## UAP1 UDP-N-acetylglucosamine pyrophosphorylase 1, Equus caballus [A0A5F5PQT5]

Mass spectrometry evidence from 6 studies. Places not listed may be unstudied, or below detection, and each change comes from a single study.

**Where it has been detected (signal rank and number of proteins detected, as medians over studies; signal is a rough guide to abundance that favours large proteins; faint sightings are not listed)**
- articular cartilage [rank 460 of 3000 (1 study)]
- myofibroblasts [rank 1200 of 3200 (1 study)]
- deep digital flexor tendon [rank 1800 of 3900 (1 study)]
- common digital extensor tendon [rank 2100 of 3800 (1 study)]
- superficial digital flexor tendon [rank 2300 of 4600 (1 study)]
- left atrium [rank 1900 of 3100 (3 studies, 1600 to 2600)]
- left ventricle [rank 2100 of 3600 (2 studies, 1600 to 2600)]
- right atrium [rank 2400 of 3900 (2 studies, 1900 to 2800)]
- right ventricle [rank 2600 of 4600 (1 study)]